# Actin-interacting protein 1 (flr) in Drosophila melanogaster [Q9VU68]

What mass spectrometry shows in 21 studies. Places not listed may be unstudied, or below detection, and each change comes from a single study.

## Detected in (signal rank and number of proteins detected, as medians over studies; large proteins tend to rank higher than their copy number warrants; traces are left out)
• preblastoderm embryo extract [#100 of 2500 (1 study)]
• S2R+ cells [#360 of 4200 (1 study)]
• S2 cells (Drosophila melanogaster with Cricket paralysis virus) [#230 of 1400 (1 study)]
• S2 cells [#230 of 1400 (1 study)]
• embryo [#260 of 1600 (1 study)]
• head [#450 of 4600 (4 studies, 120 to 890)]
• larva [#540 of 5100 (2 studies, 470 to 610)]
• prepupa [#650 of 6900 (1 study)]
• midgut [#380 of 1400 (3 studies, 190 to 930)]
• whole body [#610 of 3100 (3 studies, 520 to 830)]
• testis [#1200 of 5700 (1 study)]
• flight muscle [#790 of 2200 (1 study)]
• female reproductive tract [#770 of 1700 (1 study)]

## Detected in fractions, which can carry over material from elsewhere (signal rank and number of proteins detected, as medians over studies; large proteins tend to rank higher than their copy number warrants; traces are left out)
• brain, mitochondria [#240 of 2000 (1 study)]
• L2-4 cells, cytoplasm [#460 of 3300 (1 study)]
• L2-4 cells, chromatin [#850 of 3400 (1 study)]
• L2-4 cells, soluble nuclear extract [#930 of 3800 (1 study)]
• L2-4 cells, membranes [#960 of 3900 (1 study)]

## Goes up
• P. entomophila infection (16 h) vs uninfected, in dissected guts of adult female Drosophila melanogaster: 2.1-fold (n=5)